**MAGUK p55 subfamily member 4 (Mpp4) in Mus musculus**

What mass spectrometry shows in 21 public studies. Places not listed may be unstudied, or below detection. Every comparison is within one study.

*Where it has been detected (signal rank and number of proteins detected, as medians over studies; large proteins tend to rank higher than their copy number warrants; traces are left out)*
neural retina — no. 1100 of 6200 (2 studies, 830 to 1400)
rod photoreceptors — no. 480 of 1100 (1 study)
retina — no. 990 of 3100 (15 studies, middle half 780 to 1300)
small intestine — no. 1900 of 6900 (1 study)

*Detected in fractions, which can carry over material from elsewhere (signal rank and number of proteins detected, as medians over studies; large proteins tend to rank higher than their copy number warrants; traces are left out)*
retina, membranes — no. 1100 of 4200 (1 study)

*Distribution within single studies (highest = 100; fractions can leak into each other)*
rod photoreceptors 100, retina 44, cone photoreceptors 33

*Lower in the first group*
homozygous Gpatch11 exon 4 deletion mutant vs wild type — retina of Gpatch11 wild-type and mutant mice, total lysate (input) — 1.6× (n=4)
AdipoR1 knockout vs wild type — neural retina of mice — 1.6× (n=6)
Oat knockout vs heterozygous — retina of Oat mutant mouse line — 1.7× (n=4)

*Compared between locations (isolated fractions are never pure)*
outer nuclear layer vs photoreceptor segments, in control mice — Mus musculus — 2.8× higher (n=6)